ZMO0083 (Chemotaxis protein CheA), Zymomonas mobilis

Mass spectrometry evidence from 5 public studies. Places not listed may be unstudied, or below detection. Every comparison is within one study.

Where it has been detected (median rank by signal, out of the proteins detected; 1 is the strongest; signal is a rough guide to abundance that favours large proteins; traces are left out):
cultured cells | no. 740 of 1500 (5 studies, 590 to 1000)

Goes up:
aerobic vs anaerobic growth, rich medium, growth phase [Zymomonas mobilis ZM4 cells grown in rich medium with glucose]: 1.5x (n=3)
aerobic vs anaerobic growth, rich medium, stationary phase [Zymomonas mobilis ZM4 cells grown in rich medium with glucose]: 1.6x (n=3)
100% hydrolysate vs minimal medium [Zymomonas mobilis ZM4 cultures grown anaerobically]: 1.5x (n=3)

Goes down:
cellobiose-adapted growth vs glucose growth [extracellular fraction (culture supernatant) of Zymomonas mobilis ZM4 expressing Caulobacter crescentus glycosyl hydrolase GH3]: 1.5x (n=3)
6 h vs first sample during ammonium-limited shift to N2 fixation [anaerobic minimal-medium cultures of Zymomonas mobilis ZM4 grown on glucose]: 2x (n=3)
0.15 M isobutanol vs untreated minimal medium [Zymomonas mobilis ZM4 cultures grown anaerobically]: 3.6x (n=4)